Arabidopsis thaliana PAP8, Probable plastid-lipid-associated protein 8, chloroplastic [Q941D3]

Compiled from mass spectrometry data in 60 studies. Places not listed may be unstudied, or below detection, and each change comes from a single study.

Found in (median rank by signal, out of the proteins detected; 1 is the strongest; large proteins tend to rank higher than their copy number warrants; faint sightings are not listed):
* shoot; no. 470 of 4400 (5 studies, 300 to 1300)
* rosette; no. 540 of 2700 (4 studies, 300 to 620)
* leaf; no. 610 of 2300 (14 studies, middle half 520 to 790)
* seedling; no. 820 of 3500 (18 studies, middle half 660 to 1300)
* whole plant; no. 1000 of 4600 (5 studies, 590 to 1900)
* leaf epidermis (Arabidopsis thaliana with Fusarium graminearum); no. 1200 of 3600 (1 study)
* leaf epidermis; no. 1500 of 3700 (1 study)
* cultured cells; no. 1800 of 3500 (1 study)
* seedling (Arabidopsis thaliana with Actinacidiphila bryophytorum); no. 1400 of 2400 (1 study)
* seedling (Arabidopsis thaliana with Actinacidiphila cocklensis); no. 1500 of 2400 (1 study)
* root; no. 2900 of 6400 (2 studies, 1500 to 4400)

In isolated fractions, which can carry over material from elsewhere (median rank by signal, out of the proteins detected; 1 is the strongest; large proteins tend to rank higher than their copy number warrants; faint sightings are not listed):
* shoot, thylakoids; no. 120 of 2600 (1 study)
* chloroplasts; no. 280 of 3700 (1 study)
* leaf, thylakoid membranes; no. 150 of 1100 (3 studies, 130 to 160)
* leaf, thylakoid BN-PAGE band 3; no. 110 of 380 (1 study)
* leaf, chloroplasts; no. 250 of 1400 (1 study)
* leaf, cell wall; no. 580 of 2300 (1 study)

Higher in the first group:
* seeds of Arabidopsis thaliana accession Col-0 | imbibed (48 h) vs after-ripened seeds, monosomal fraction | quantified only in Col IM mono (n=3)
* seedlings of Arabidopsis thaliana Col-0 | clpc1 mutant vs wild type | 1.5-fold (n=3)
* whole seedlings of Arabidopsis thaliana Col-0 grown 3 days in the dark | 24 h white light vs 0 h (etiolated) | 3.3-fold (n=3)
* whole seedlings of Arabidopsis thaliana Col-0 grown 3 days in the dark | 48 h white light vs 0 h (etiolated) | 3.9-fold (n=3)
* whole seedlings of Arabidopsis thaliana Col-0 grown 3 days in the dark | 72 h white light vs 0 h (etiolated) | 5.8-fold (n=3)
* whole seedlings of Arabidopsis thaliana Col-0 grown 3 days in the dark | 96 h white light vs 0 h (etiolated) | 6.4-fold (n=3)
* Arabidopsis thaliana cell suspension cultures | light-grown vs dark-grown | 2.3-fold (n=4)

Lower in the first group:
* Arabidopsis thaliana suspension cell cultures | phosphate vs phosphate-starved | 1.7-fold (n=4)
* Arabidopsis thaliana suspension cell cultures | phosphate vs phosphite | 1.6-fold (n=4)
* rosette leaves of Arabidopsis thaliana Col-0 plants | combined high light and chilling stress (72 h) vs control conditions, in Col-0 | 2.3-fold (n=3)
* rosette leaves of hydroponically grown Arabidopsis thaliana Col-0 plants | iron deficiency vs control | 3.5-fold (n=4)
* rosette leaves of hydroponically grown Arabidopsis thaliana Col-0 plants | simultaneous copper and iron deficiency vs control | 3.2-fold (n=4)
* leaves of 28-day-old Arabidopsis thaliana plants | pNHP1 line vs wild type | 1.8-fold (n=3)
* leaves of 28-day-old Arabidopsis thaliana plants | pNHP2 line vs wild type | 1.8-fold (n=3)
* rosette leaves of 7-week-old Arabidopsis thaliana Col-0 plants grown in short days | gnat7 knockout vs wild type | 1.5-fold (n=4)
* 3-day-old Arabidopsis thaliana seedlings | bpg2-2 mutant vs wild type | 1.7-fold (n=3)
* 3-day-old Arabidopsis thaliana seedlings | bpg2 mutant with heterozygous uS10c deletion vs wild type | 3.5-fold (n=3)
* seedlings of Arabidopsis thaliana Col-0 | 150 mM NaCl for 2 days vs untreated, in Col-0 | 3.8-fold (n=3)
* axenic Arabidopsis thaliana seedlings grown in vitro for 24 days | chs5 mutant vs Col-0 wild type, both mock-inoculated | 3.8-fold (n=3)
* 15-day-old Arabidopsis thaliana Col-0 seedlings grown on MS agar with 1% sucrose | cycloheximide (24 h) vs no cycloheximide (24 h), wild type | 1.9-fold (n=5)
* 6-day-old Arabidopsis thaliana Col-0 seedlings | lincomycin vs untreated, in Col-0 | 32-fold (n=3)
* 6-day-old Arabidopsis thaliana gun1-102 mutant seedlings | lincomycin vs untreated, in gun1-102 mutant | 22-fold (n=3)
* whole Arabidopsis thaliana plants | var1-1 mutant vs wild type, under cold stress at 12 °C | quantified only in WT cold (n=3)
* shoots of 14-day-old Arabidopsis thaliana seedlings grown on MS Gelzan plates | proUBQ10::sfGFP-MfnG (OMY-producing) vs wild type | 1.5-fold (n=3)
* Arabidopsis thaliana Col-0 plants | carbon starvation vs control with carbon | 3.1-fold (n=4)
* Arabidopsis thaliana Col-0 plants | nitrogen starvation vs control with nitrogen | 8.7-fold (n=4)
* Arabidopsis thaliana plants | carbon starvation vs control with carbon, in atg5 knockout | 8-fold (n=4)
* Arabidopsis thaliana plants | nitrogen starvation vs control with nitrogen, in atg5 knockout | 14-fold (n=4); this study has 4 more such comparisons

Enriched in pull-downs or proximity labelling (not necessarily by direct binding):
* roots of 3-week-old Arabidopsis thaliana seedlings | 5PCP-InsP5 bead pull-down vs control beads | quantified only in InsP7 analog beads (n=2)
* anti-GFP pull-downs of granule-enriched lysate from Arabidopsis thaliana seedlings grown in liquid culture at room temperature | GAPCP1-GFP pull-down vs GFP alone | 2.1-fold (n=4)
* anti-GFP pull-downs from three-week-old Arabidopsis thaliana plants | SWP73A-YFP pull-down vs YFP-only control | 2.3-fold (n=6)